# C39E9.11, Proline-rich protein PRCC, Caenorhabditis elegans

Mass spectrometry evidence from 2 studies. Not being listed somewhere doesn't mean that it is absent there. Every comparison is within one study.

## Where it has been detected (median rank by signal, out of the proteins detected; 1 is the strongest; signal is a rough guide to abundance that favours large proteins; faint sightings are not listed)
- young adult — rank 3800 of 5400 (1 study)

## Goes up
- whole L1 larvae of Caenorhabditis elegans (wild type N2); UV-B (60 mJ/cm2, 6 h) vs mock treatment: 1.8-fold (n=5)
- whole L1 larvae of Caenorhabditis elegans lin-52(n771) mutants; UV-B (60 mJ/cm2, 6 h) vs mock treatment: 1.6-fold (n=5)
- 1-day-old adult Caenorhabditis elegans wild-type worms; cisplatin (300 ug/ml, 6 h) vs untreated: 1.4-fold (n=4)